Proteome of Saccharomyces cerevisiae diploid cells in meiotic prophase lacking Spo11 DNA-break activity (rows 1–429 of 2575)

Diploid baker's yeast cells were induced to enter meiosis and held in meiotic prophase by deleting the transcription factor gene NDT80. The protein phosphatase 4 subunit gene PPH3 was also deleted. The cells carry spo11-Y135F, a catalytically dead form of the topoisomerase-like enzyme that normally makes the programmed double-strand breaks starting meiotic recombination, so no meiotic DNA breaks form. Whole-cell protein extracts were analysed.

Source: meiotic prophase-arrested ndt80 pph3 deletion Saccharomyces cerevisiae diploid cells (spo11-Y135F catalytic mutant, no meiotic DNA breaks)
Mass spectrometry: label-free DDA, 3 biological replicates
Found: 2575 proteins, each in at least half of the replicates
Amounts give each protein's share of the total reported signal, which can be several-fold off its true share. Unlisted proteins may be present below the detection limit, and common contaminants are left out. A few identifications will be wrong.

1. TDH3, Glyceraldehyde-3-phosphate dehydrogenase 3	2.3%
2. PGK1, Phosphoglycerate kinase	2.1%
3. ADH2, Alcohol dehydrogenase 2	1.9%
4. ACS1, Acetyl-coenzyme A synthetase 1	1.9%
5. ENO2, Enolase 2	1.9%
6. TEF1, Elongation factor 1-alpha	1.6%
7. PCK1, Phosphoenolpyruvate carboxykinase (ATP)	1.5%
8. ALD4, Potassium-activated aldehyde dehydrogenase, mitochondrial	1.4%
9. HSC82, ATP-dependent molecular chaperone HSC82	1.3%
10. SSA1, Heat shock protein SSA1	1.3%
11. ADH1, Alcohol dehydrogenase 1	1.3%
12. CDC19, Pyruvate kinase 1	1.1%
13. ATP1, ATP synthase subunit alpha, mitochondrial	0.98%
14. PDC1, Pyruvate decarboxylase isozyme 1	0.96%
15. FBA1, Fructose-bisphosphate aldolase	0.94%
16. ACH1, Acetyl-CoA hydrolase	0.9%
17. MLS1, Malate synthase 1	0.9%
18. ATP2, ATP synthase subunit beta, mitochondrial	0.87%
19. CIT1, Citrate synthase, mitochondrial	0.82%
20. POR1, Non-selective voltage-gated ion channel 1	0.8%
21. ICL1, Isocitrate lyase	0.74%
22. GPM1, Phosphoglycerate mutase 1	0.7%
23. HXK1, Hexokinase-1	0.68%
24. EFT1, Elongation factor 2	0.66%
25. PET9, ADP,ATP carrier protein 2	0.61%
26. SSB1, Ribosome-associated molecular chaperone SSB1	0.6%
27. BMH2, Protein BMH2	0.55%
28. ENO1, Enolase 1	0.55%
29. ACO1, Aconitate hydratase, mitochondrial	0.54%
30. MDH1, Malate dehydrogenase, mitochondrial	0.47%
31. ACT1, Actin	0.46%
32. RPL4A/RPL4B, Large ribosomal subunit protein uL4A	0.46%
33. TSA1, Peroxiredoxin TSA1	0.44%
34. HSP12, 12 kDa heat shock protein	0.42%
35. FOX2, Peroxisomal hydratase-dehydrogenase-epimerase	0.4%
36. FAS2, Fatty acid synthase subunit alpha	0.39%
37. ERG10, Acetyl-CoA acetyltransferase	0.38%
38. FAS1, Fatty acid synthase subunit beta	0.38%
39. PRB1, Cerevisin	0.37%
40. HSP60, Heat shock protein 60, mitochondrial	0.36%
41. PDI1, Protein disulfide-isomerase	0.36%
42. IDH1, Isocitrate dehydrogenase [NAD] subunit 1, mitochondrial	0.35%
43. IDP2, Isocitrate dehydrogenase [NADP] cytoplasmic	0.35%
44. SSC1, Import motor subunit, mitochondrial	0.34%
45. PGM2, Phosphoglucomutase 2	0.32%
46. PIL1, Sphingolipid long chain base-responsive protein PIL1	0.32%
47. RPS3, Small ribosomal subunit protein uS3	0.31%
48. YEF3, Elongation factor 3A	0.31%
49. RPS1B, Small ribosomal subunit protein eS1B	0.31%
50. CDC48, Cell division control protein 48	0.3%
51. RPL8A, Large ribosomal subunit protein eL8A	0.3%
52. IPP1, Inorganic pyrophosphatase	0.3%
53. ACC1, Acetyl-CoA carboxylase	0.3%
54. PGI1, Glucose-6-phosphate isomerase	0.3%
55. RPS4B/RPS4A, Small ribosomal subunit protein eS4B	0.29%
56. SHM2, Serine hydroxymethyltransferase, cytosolic	0.29%
57. CAT2, Carnitine O-acetyltransferase, mitochondrial	0.29%
58. TIF1, ATP-dependent RNA helicase eIF4A	0.28%
59. RPL3, Large ribosomal subunit protein uL3	0.27%
60. PEP4, Saccharopepsin	0.27%
61. RPP0, Large ribosomal subunit protein uL10	0.27%
62. RPS5, Small ribosomal subunit protein uS7	0.26%
63. ERG13, Hydroxymethylglutaryl-CoA synthase	0.26%
64. MDH2, Malate dehydrogenase, cytoplasmic	0.26%
65. IDH2, Isocitrate dehydrogenase [NAD] subunit 2, mitochondrial	0.26%
66. GLK1, Glucokinase-1	0.26%
67. KAR2, Endoplasmic reticulum chaperone BiP	0.26%
68. RPL2B/RPL2A, Large ribosomal subunit protein uL2B	0.26%
69. KGD1, 2-oxoglutarate dehydrogenase, mitochondrial	0.25%
70. RPS17B/RPS17A, Small ribosomal subunit protein eS17B	0.25%
71. RPS16B/RPS16A, Small ribosomal subunit protein uS9B	0.25%
72. RPL7A, Large ribosomal subunit protein uL30A	0.24%
73. ATP5, ATP synthase subunit 5, mitochondrial	0.24%
74. PDH1, Probable 2-methylcitrate dehydratase	0.24%
75. RIM4, Meiotic activator RIM4	0.24%
76. RPS2, Small ribosomal subunit protein uS5	0.24%
77. HTB2/HTB1, Histone H2B.2	0.23%
78. GPD1, Glycerol-3-phosphate dehydrogenase [NAD(+)] 1	0.23%
79. RPS7A, Small ribosomal subunit protein eS7A	0.23%
80. RPS0B/RPS0A, Small ribosomal subunit protein uS2B	0.23%
81. BAT2, Branched-chain-amino-acid aminotransferase, cytosolic	0.22%
82. TAL1, Transaldolase	0.22%
83. ADH3, Alcohol dehydrogenase 3, mitochondrial	0.22%
84. LSP1, Sphingolipid long chain base-responsive protein LSP1	0.22%
85. PYC1, Pyruvate carboxylase 1	0.22%
86. ACB1, Acyl-CoA-binding protein	0.22%
87. ASC1, Small ribosomal subunit protein RACK1	0.22%
88. ILV5, Ketol-acid reductoisomerase, mitochondrial	0.22%
89. ZEO1, Protein ZEO1	0.22%
90. RPS11B/RPS11A, Small ribosomal subunit protein uS17B	0.22%
91. RPL10, Large ribosomal subunit protein uL16	0.21%
92. FAA1, Long-chain-fatty-acid--CoA ligase 1	0.21%
93. FUM1, Fumarate hydratase, mitochondrial	0.21%
94. GPH1, Glycogen phosphorylase	0.21%
95. RPS6B/RPS6A, Small ribosomal subunit protein eS6B	0.21%
96. CIT2, Citrate synthase, peroxisomal	0.21%
97. QCR2, Cytochrome b-c1 complex subunit 2, mitochondrial	0.21%
98. STI1, Heat shock protein STI1	0.2%
99. OM45, Mitochondrial outer membrane protein OM45	0.2%
100. MCR1, NADH-cytochrome b5 reductase 2	0.2%
101. CAR2, Ornithine aminotransferase	0.2%
102. COR1, Cytochrome b-c1 complex subunit 1, mitochondrial	0.2%
103. RPL13B/RPL13A, Large ribosomal subunit protein eL13B	0.2%
104. TKL1, Transketolase 1	0.19%
105. MIR1, Mitochondrial phosphate carrier protein	0.19%
106. RPS9B, Small ribosomal subunit protein uS4B	0.19%
107. SOD1, Superoxide dismutase [Cu-Zn]	0.19%
108. HYP2, Eukaryotic translation initiation factor 5A-1	0.19%
109. LPD1, Dihydrolipoyl dehydrogenase, mitochondrial	0.19%
110. PFK1, ATP-dependent 6-phosphofructokinase subunit alpha	0.19%
111. RPS18B/RPS18A, Small ribosomal subunit protein uS13B	0.19%
112. PET10, Protein PET10	0.19%
113. YAT1, Putative mitochondrial carnitine O-acetyltransferase	0.19%
114. CPR1, Peptidyl-prolyl cis-trans isomerase	0.19%
115. ADE17, Bifunctional purine biosynthesis protein ADE17	0.19%
116. GDH2, NAD-specific glutamate dehydrogenase	0.18%
117. YAT2, Carnitine O-acetyltransferase YAT2	0.18%
118. VMA1, V-type proton ATPase catalytic subunit A	0.18%
119. CHC1, Clathrin heavy chain	0.18%
120. RPS13, Small ribosomal subunit protein uS15	0.18%
121. ARG1, Argininosuccinate synthase	0.18%
122. PMA1, Plasma membrane ATPase 1	0.17%
123. RPL18B/RPL18A, Large ribosomal subunit protein eL18B	0.17%
124. RPS20, Small ribosomal subunit protein uS10	0.17%
125. FBP1, Fructose-1,6-bisphosphatase	0.17%
126. RPL5, Large ribosomal subunit protein uL18	0.17%
127. CIT3, Citrate synthase 3, mitochondrial	0.17%
128. SAH1, Adenosylhomocysteinase	0.17%
129. RPL9A, Large ribosomal subunit protein uL6A	0.17%
130. HHF1, Histone H4	0.17%
131. RPS19B/RPS19A, Small ribosomal subunit protein eS19B	0.17%
132. URA2, Multifunctional protein URA2	0.17%
133. RPS27B/RPS27A, Small ribosomal subunit protein eS27B	0.17%
134. VMA2, V-type proton ATPase subunit B	0.17%
135. LSC2, Succinate--CoA ligase [ADP-forming] subunit beta, mitochondrial	0.16%
136. RPS8B/RPS8A, Small ribosomal subunit protein eS8B	0.16%
137. PAB1, Polyadenylate-binding protein, cytoplasmic and nuclear	0.16%
138. ADK1, Adenylate kinase	0.16%
139. RPL17B, Large ribosomal subunit protein uL22B	0.16%
140. GUS1, Glutamate--tRNA ligase, cytoplasmic	0.16%
141. RPS21B, Small ribosomal subunit protein eS21B	0.16%
142. SDH1, Succinate dehydrogenase [ubiquinone] flavoprotein subunit, mitochondrial	0.16%
143. TDH2, Glyceraldehyde-3-phosphate dehydrogenase 2	0.16%
144. HSP104, Heat shock protein 104	0.16%
145. PSA1, Mannose-1-phosphate guanyltransferase	0.16%
146. RPL35B/RPL35A, Large ribosomal subunit protein uL29B	0.16%
147. LSC1, Succinate--CoA ligase [ADP-forming] subunit alpha, mitochondrial	0.16%
148. SCP160, Protein SCP160	0.16%
149. RPL26B/RPL26A, Large ribosomal subunit protein uL24B	0.15%
150. SSE1, Heat shock protein homolog SSE1	0.15%
151. BFR1, Nuclear segregation protein BFR1	0.15%
152. PRX1, Peroxiredoxin PRX1, mitochondrial	0.15%
153. RPS12, Small ribosomal subunit protein eS12	0.15%
154. STM1, Suppressor protein STM1	0.15%
155. GFA1, Glutamine--fructose-6-phosphate aminotransferase [isomerizing]	0.15%
156. YNK1, Nucleoside diphosphate kinase	0.15%
157. TSL1, Trehalose synthase complex regulatory subunit TSL1	0.15%
158. SFC1, Succinate/fumarate mitochondrial transporter	0.14%
159. DPS1, Aspartate--tRNA ligase, cytoplasmic	0.14%
160. PBI2, Protease B inhibitor 2	0.14%
161. SOD2, Superoxide dismutase [Mn], mitochondrial	0.14%
162. NDI1, Rotenone-insensitive NADH-ubiquinone oxidoreductase, mitochondrial	0.14%
163. ARA1, D-arabinose dehydrogenase [NAD(P)+] heavy chain	0.14%
164. RPS22B/RPS22A, Small ribosomal subunit protein uS8B	0.14%
165. COX4, Cytochrome c oxidase subunit 4, mitochondrial	0.14%
166. RPN2, 26S proteasome regulatory subunit RPN2	0.14%
167. UGP1, UTP--glucose-1-phosphate uridylyltransferase	0.14%
168. SAM2, S-adenosylmethionine synthase 2	0.14%
169. RPL19B/RPL19A, Large ribosomal subunit protein eL19	0.13%
170. ALA1, Alanine--tRNA ligase, mitochondrial	0.13%
171. RPL14B/RPL14A, Large ribosomal subunit protein eL14B	0.13%
172. RPL27B/RPL27A, Large ribosomal subunit protein eL27B	0.13%
173. RPL20B/RPL20A, Large ribosomal subunit protein eL20B	0.13%
174. ERG6, Sterol 24-C-methyltransferase ERG6	0.13%
175. RPL15B, Large ribosomal subunit protein eL15B	0.13%
176. MET6, 5-methyltetrahydropteroyltriglutamate--homocysteine methyltransferase	0.13%
177. TMA19, Translationally-controlled tumor protein homolog	0.13%
178. WTM1, Transcriptional modulator WTM1	0.13%
179. RPL12B/RPL12A, Large ribosomal subunit protein uL11B	0.13%
180. CLU1, Clustered mitochondria protein 1	0.13%
181. ATP4, ATP synthase subunit 4, mitochondrial	0.13%
182. ATP3, ATP synthase subunit gamma, mitochondrial	0.12%
183. AHP1, Peroxiredoxin AHP1	0.12%
184. TPM1, Tropomyosin-1	0.12%
185. KAP123, Importin subunit beta-4	0.12%
186. APE2, Aminopeptidase 2, mitochondrial	0.12%
187. AAT2, Aspartate aminotransferase, cytoplasmic	0.12%
188. DAK1, Dihydroxyacetone kinase 1	0.12%
189. CYS4, Cystathionine beta-synthase	0.12%
190. TDH1, Glyceraldehyde-3-phosphate dehydrogenase 1	0.12%
191. INO1, Inositol-3-phosphate synthase	0.12%
192. RPL25, Large ribosomal subunit protein uL23	0.12%
193. QCR7, Cytochrome b-c1 complex subunit 7, mitochondrial	0.12%
194. RPP2B, Large ribosomal subunit protein P2B	0.12%
195. RPL28, Large ribosomal subunit protein uL15	0.12%
196. RPL6B, Large ribosomal subunit protein eL6B	0.12%
197. SSA3, Heat shock protein SSA3	0.12%
198. AMS1, Alpha-mannosidase	0.12%
199. PFK2, ATP-dependent 6-phosphofructokinase subunit beta	0.12%
200. RPL11B/RPL11A, Large ribosomal subunit protein uL5B	0.12%
201. FPR1, FK506-binding protein 1	0.11%
202. ADE57, Bifunctional purine biosynthetic protein ADE5,7	0.11%
203. PYK2, Pyruvate kinase 2	0.11%
204. GND1, 6-phosphogluconate dehydrogenase, decarboxylating 1	0.11%
205. RPL24A, Large ribosomal subunit protein eL24A	0.11%
206. SSE2, Heat shock protein homolog SSE2	0.11%
207. RPS24B/RPS24A, Small ribosomal subunit protein eS24B	0.11%
208. DUG1, Cys-Gly metallodipeptidase DUG1	0.11%
209. CYC1, Cytochrome c isoform 1	0.11%
210. VMA4, V-type proton ATPase subunit E	0.11%
211. SSZ1, Ribosome-associated complex subunit SSZ1	0.11%
212. EFB1, Elongation factor 1-beta	0.11%
213. UBA1, Ubiquitin-activating enzyme E1 1	0.11%
214. CRC1, Mitochondrial carnitine carrier	0.11%
215. RIP1, Cytochrome b-c1 complex subunit Rieske, mitochondrial	0.11%
216. HSP82, ATP-dependent molecular chaperone HSP82	0.11%
217. RPL23B/RPL23A, Large ribosomal subunit protein uL14B	0.11%
218. VPS1, Vacuolar protein sorting-associated protein 1	0.11%
219. GVP36, Protein GVP36	0.1%
220. ARG5,6, Protein ARG5,6, mitochondrial	0.1%
221. HOM6, Homoserine dehydrogenase	0.1%
222. RTN1, Reticulon-like protein 1	0.1%
223. ADY2, Accumulation of dyads protein 2	0.1%
224. MRP8, Uncharacterized protein MRP8	0.1%
225. MDH3, Malate dehydrogenase, peroxisomal	0.1%
226. RPL36B, Large ribosomal subunit protein eL36B	0.1%
227. RPP1A, Large ribosomal subunit protein P1A	0.1%
228. SUB2, ATP-dependent RNA helicase SUB2	0.1%
229. RPS14B, Small ribosomal subunit protein uS11B	0.1%
230. RPL21A, Large ribosomal subunit protein eL21A	0.1%
231. COX2, Cytochrome c oxidase subunit 2	0.098%
232. RDL1, Thiosulfate:glutathione sulfurtransferase	0.098%
233. FAA4, Long-chain-fatty-acid--CoA ligase 4	0.098%
234. RPS15, Small ribosomal subunit protein uS19	0.097%
235. GUT2, Glycerol-3-phosphate dehydrogenase, mitochondrial	0.097%
236. COX6, Cytochrome c oxidase subunit 6, mitochondrial	0.095%
237. RPS10A/RPS10B, Small ribosomal subunit protein eS10A	0.095%
238. ATP7, ATP synthase subunit d, mitochondrial	0.093%
239. GDB1, Glycogen debranching enzyme	0.093%
240. CAM1, Elongation factor 1-gamma 1	0.093%
241. TEF4, Elongation factor 1-gamma 2	0.092%
242. TUB1, Tubulin alpha-1 chain	0.092%
243. CAR1, Arginase	0.092%
244. RPS31/UBI4, Ubiquitin-ribosomal protein eS31 fusion protein	0.091%
245. EIS1, Eisosome protein 1	0.091%
246. ETR1, Enoyl-[acyl-carrier-protein] reductase, mitochondrial	0.09%
247. RPN1, 26S proteasome regulatory subunit RPN1	0.09%
248. PET123, Small ribosomal subunit protein mS26	0.09%
249. TUB2, Tubulin beta chain	0.09%
250. YHB1, Flavohemoprotein	0.089%
251. NCP1, NADPH--cytochrome P450 reductase	0.088%
252. DMC1, Meiotic recombination protein DMC1	0.087%
253. RPL1B/RPL1A, Large ribosomal subunit protein uL1B	0.087%
254. DPM1, Dolichol-phosphate mannosyltransferase	0.086%
255. YMR196W, Uncharacterized protein YMR196W	0.086%
256. DLD1, D-lactate dehydrogenase [cytochrome] 1, mitochondrial	0.086%
257. SES1, Serine--tRNA ligase, cytoplasmic	0.086%
258. MSC1, Meiotic sister chromatid recombination protein 1	0.086%
259. MIC60, MICOS complex subunit MIC60	0.085%
260. RPL34A/RPL34B, Large ribosomal subunit protein eL34A	0.084%
261. GLC3, 1,4-alpha-glucan-branching enzyme	0.083%
262. TMA17, Translation machinery-associated protein 17	0.083%
263. ARO1, Pentafunctional AROM polypeptide	0.083%
264. DED1, ATP-dependent RNA helicase DED1	0.083%
265. SSA2, Heat shock protein SSA2	0.083%
266. RPT5, 26S proteasome regulatory subunit 6A	0.083%
267. GSP2, GTP-binding nuclear protein GSP2/CNR2	0.083%
268. PDA1, Pyruvate dehydrogenase E1 component subunit alpha, mitochondrial	0.082%
269. PDB1, Pyruvate dehydrogenase E1 component subunit beta, mitochondrial	0.082%
270. HEF3, Elongation factor 3B	0.081%
271. HTA2/HTA1, Histone H2A.2	0.081%
272. THR4, Threonine synthase	0.08%
273. LAT1, Dihydrolipoyllysine-residue acetyltransferase component of pyruvate dehydrogenase complex, mitochondrial	0.08%
274. RPL16A, Large ribosomal subunit protein uL13A	0.078%
275. GRS1, Glycine--tRNA ligase 1, mitochondrial	0.078%
276. ZIP1, Synaptonemal complex protein ZIP1	0.077%
277. YPR010C-A, UPF0495 protein YPR010C-A	0.077%
278. SDH2, Succinate dehydrogenase [ubiquinone] iron-sulfur subunit, mitochondrial	0.077%
279. TRX1, Thioredoxin-1	0.077%
280. PST2, Protoplast secreted protein 2	0.076%
281. SAC6, Fimbrin	0.075%
282. YGP1, Protein YGP1	0.075%
283. RPT3, 26S proteasome regulatory subunit 6B homolog	0.075%
284. RPL32, Large ribosomal subunit protein eL32	0.075%
285. OYE2, NADPH dehydrogenase 2	0.075%
286. ADE3, C-1-tetrahydrofolate synthase, cytoplasmic	0.074%
287. CPA2, Carbamoyl phosphate synthase arginine-specific large chain	0.074%
288. HSP10, 10 kDa heat shock protein, mitochondrial	0.074%
289. EGD2, Nascent polypeptide-associated complex subunit alpha	0.073%
290. KGD2, Dihydrolipoyllysine-residue succinyltransferase component of 2-oxoglutarate dehydrogenase complex, mitochondrial	0.073%
291. TOM70, Mitochondrial import receptor subunit TOM70	0.073%
292. DBP1, ATP-dependent RNA helicase DBP1	0.073%
293. HXK2, Hexokinase-2	0.073%
294. TPS1, Alpha,alpha-trehalose-phosphate synthase [UDP-forming] 56 kDa subunit	0.072%
295. MMF1, Protein MMF1, mitochondrial	0.072%
296. POX1, Acyl-coenzyme A oxidase	0.071%
297. RPT6, 26S proteasome regulatory subunit 8 homolog	0.07%
298. ADE6, Phosphoribosylformylglycinamidine synthase	0.07%
299. RPT4, 26S proteasome subunit RPT4	0.07%
300. APE3, Aminopeptidase Y	0.07%
301. HBT1, Protein HBT1	0.069%
302. AAC1, ADP,ATP carrier protein 1	0.069%
303. VMA13, V-type proton ATPase subunit H	0.069%
304. UGA1, 4-aminobutyrate aminotransferase	0.069%
305. RPS1A, Small ribosomal subunit protein eS1A	0.069%
306. RPT2, 26S proteasome regulatory subunit 4 homolog	0.068%
307. RPN8, 26S proteasome regulatory subunit RPN8	0.068%
308. VAS1, Valine--tRNA ligase, mitochondrial	0.067%
309. DCS1, m7GpppX diphosphatase	0.067%
310. RPS7B, Small ribosomal subunit protein eS7B	0.067%
311. MET17, Homocysteine/cysteine synthase	0.067%
312. PRO3, Pyrroline-5-carboxylate reductase	0.067%
313. TUF1, Elongation factor Tu, mitochondrial	0.067%
314. YMR226C, NADP-dependent 3-hydroxy acid dehydrogenase	0.067%
315. ATP14, ATP synthase subunit H, mitochondrial	0.066%
316. MBF1, Multiprotein-bridging factor 1	0.065%
317. SBP1, Single-stranded nucleic acid-binding protein	0.065%
318. RPT1, 26S proteasome regulatory subunit 7 homolog	0.065%
319. ADO1, Adenosine kinase	0.065%
320. RPL33A, Large ribosomal subunit protein eL33A	0.065%
321. GRX2, Glutaredoxin-2	0.065%
322. ADE1, Phosphoribosylaminoimidazole-succinocarboxamide synthase	0.064%
323. PCS60, Oxalate--CoA ligase	0.064%
324. ADE12, Adenylosuccinate synthetase	0.064%
325. TRX2, Thioredoxin-2	0.064%
326. PRD1, Saccharolysin	0.064%
327. NPL3, Serine/arginine (SR)-type shuttling mRNA binding protein NPL3	0.062%
328. PNC1, Nicotinamidase	0.062%
329. ODC1, Mitochondrial 2-oxodicarboxylate carrier 1	0.062%
330. RPG1, Eukaryotic translation initiation factor 3 subunit A	0.061%
331. KRS1, Lysine--tRNA ligase, cytoplasmic	0.061%
332. GCD11, Eukaryotic translation initiation factor 2 subunit gamma	0.061%
333. RPS26A/RPS26B, Small ribosomal subunit protein eS26A	0.061%
334. THS1, Threonine--tRNA ligase, cytoplasmic	0.061%
335. ICL2, Mitochondrial 2-methylisocitrate lyase ICL2	0.061%
336. LAP3, Cysteine proteinase 1, mitochondrial	0.061%
337. GRE3, NADPH-dependent aldose reductase GRE3	0.06%
338. GLC7, Serine/threonine-protein phosphatase PP1-2	0.06%
339. GRX1, Glutaredoxin-1	0.06%
340. IDP1, Isocitrate dehydrogenase [NADP], mitochondrial	0.059%
341. SGT2, Small glutamine-rich tetratricopeptide repeat-containing protein 2	0.059%
342. SER1, Phosphoserine aminotransferase	0.058%
343. PRE9, Proteasome subunit alpha type-3	0.058%
344. HOM2, Aspartate-semialdehyde dehydrogenase	0.058%
345. ARC1, tRNA-aminoacylation cofactor ARC1	0.058%
346. VTC4, Vacuolar transporter chaperone complex subunit 4	0.058%
347. ARF1, ADP-ribosylation factor 1	0.058%
348. SAR1, Small COPII coat GTPase SAR1	0.057%
349. HOP1, Meiosis-specific protein HOP1	0.057%
350. RPL30, Large ribosomal subunit protein eL30	0.057%
351. RFA1, Replication factor A protein 1	0.057%
352. RPN5, 26S proteasome regulatory subunit RPN5	0.057%
353. RPL31A, Large ribosomal subunit protein eL31A	0.057%
354. RPN6, 26S proteasome regulatory subunit RPN6	0.057%
355. HYR1, Glutathione peroxidase-like peroxiredoxin HYR1	0.056%
356. CCT8, T-complex protein 1 subunit theta	0.056%
357. CYT1, Cytochrome c1, heme protein, mitochondrial	0.056%
358. PAA1, Polyamine N-acetyltransferase 1	0.056%
359. PRE5, Proteasome subunit alpha type-6	0.055%
360. GCV2, Glycine dehydrogenase (decarboxylating), mitochondrial	0.055%
361. ADE2, Phosphoribosylaminoimidazole carboxylase	0.055%
362. POT1, 3-ketoacyl-CoA thiolase, peroxisomal	0.055%
363. HFD1, Fatty aldehyde dehydrogenase HFD1	0.055%
364. ABF2, ARS-binding factor 2, mitochondrial	0.055%
365. DED81, Asparagine--tRNA ligase, cytoplasmic	0.054%
366. YDR341C, Arginine--tRNA ligase, cytoplasmic	0.054%
367. RPS23B/RPS23A, Small ribosomal subunit protein uS12B	0.054%
368. ADE13, Adenylosuccinate lyase	0.054%
369. COX12, Cytochrome c oxidase subunit 12, mitochondrial	0.053%
370. GET3, ATPase GET3	0.052%
371. UBP6, Ubiquitin carboxyl-terminal hydrolase 6	0.052%
372. NSP1, Nucleoporin NSP1	0.052%
373. IMD3, Inosine-5'-monophosphate dehydrogenase 3	0.052%
374. PMI40, Mannose-6-phosphate isomerase	0.052%
375. SPG4, Stationary phase protein 4	0.052%
376. OLA1, Obg-like ATPase 1	0.051%
377. RPN7, 26S proteasome regulatory subunit RPN7	0.051%
378. YGR130C, Uncharacterized protein YGR130C	0.051%
379. HSP78, Heat shock protein 78, mitochondrial	0.051%
380. GUA1, GMP synthase [glutamine-hydrolyzing]	0.051%
381. PUT2, Delta-1-pyrroline-5-carboxylate dehydrogenase, mitochondrial	0.051%
382. ALD6, Magnesium-activated aldehyde dehydrogenase, cytosolic	0.05%
383. CDC33, Eukaryotic translation initiation factor 4E	0.05%
384. PUP2, Proteasome subunit alpha type-5	0.05%
385. YNL134C, Uncharacterized protein YNL134C	0.05%
386. RPS25A/RPS25B, Small ribosomal subunit protein eS25A	0.05%
387. FKS3, 1,3-beta-glucan synthase component FKS3	0.05%
388. CYS3, Cystathionine gamma-lyase	0.05%
389. SEC23, Protein transport protein SEC23	0.05%
390. CUB1, Cu(2+) suppressing and bleomycin sensitive protein 1	0.05%
391. SEC24, Protein transport protein SEC24	0.049%
392. FRS1, Phenylalanine--tRNA ligase beta subunit	0.049%
393. SEC53, Phosphomannomutase	0.049%
394. TPM2, Tropomyosin-2	0.049%
395. HIS4, Histidine biosynthesis trifunctional protein	0.049%
396. DNM1, Dynamin-related protein DNM1	0.049%
397. PRE6, Proteasome subunit alpha type-4	0.049%
398. ERG20, Farnesyl pyrophosphate synthase	0.049%
399. RPN9, 26S proteasome regulatory subunit RPN9	0.048%
400. CTA1, Peroxisomal catalase A	0.048%
401. RPN3, 26S proteasome regulatory subunit RPN3	0.047%
402. TRP5, Tryptophan synthase	0.047%
403. SEC21, Coatomer subunit gamma	0.047%
404. SEC31, Protein transport protein SEC31	0.047%
405. YRA1, RNA annealing protein YRA1	0.047%
406. GDI1, Rab GDP-dissociation inhibitor	0.047%
407. EDE1, EH domain-containing and endocytosis protein 1	0.047%
408. RPP2A, Large ribosomal subunit protein P2A	0.047%
409. SCL1, Proteasome subunit alpha type-1	0.046%
410. NOP56, Nucleolar protein 56	0.046%
411. CRP1, Cruciform DNA-recognizing protein 1	0.046%
412. MVD1, Diphosphomevalonate decarboxylase	0.046%
413. ARB1, ABC transporter ATP-binding protein ARB1	0.046%
414. BCY1, cAMP-dependent protein kinase regulatory subunit	0.046%
415. HSP42, Heat shock protein 42	0.045%
416. CDC37, Hsp90 co-chaperone Cdc37	0.045%
417. QRI1, UDP-N-acetylglucosamine pyrophosphorylase	0.045%
418. NOP58, Nucleolar protein 58	0.044%
419. ZWF1, Glucose-6-phosphate 1-dehydrogenase	0.044%
420. SMC3, Structural maintenance of chromosomes protein 3	0.044%
421. SSD1, Protein SSD1	0.044%
422. COF1, Cofilin	0.044%
423. CDS1, Phosphatidate cytidylyltransferase	0.044%
424. FRD1, Fumarate reductase 1	0.043%
425. SRV2, Adenylyl cyclase-associated protein	0.043%
426. YHR202W, Uncharacterized protein YHR202W	0.043%
427. RPN12, 26S proteasome regulatory subunit RPN12	0.043%
428. ACS2, Acetyl-coenzyme A synthetase 2	0.043%
429. VTC2, Vacuolar transporter chaperone complex subunit 2	0.043%

Next to glycolytic enzymes, chaperones and translation factors, the most abundant proteins include glyoxylate-cycle and gluconeogenic enzymes (isocitrate lyase, malate synthase, PEP carboxykinase), the ethanol-using ADH2 and the acetate-using ACS1. This fits cells respiring a non-fermentable carbon source such as the acetate normally used to induce sporulation. The percentages are each protein's share of the total measured protein signal, not absolute amounts.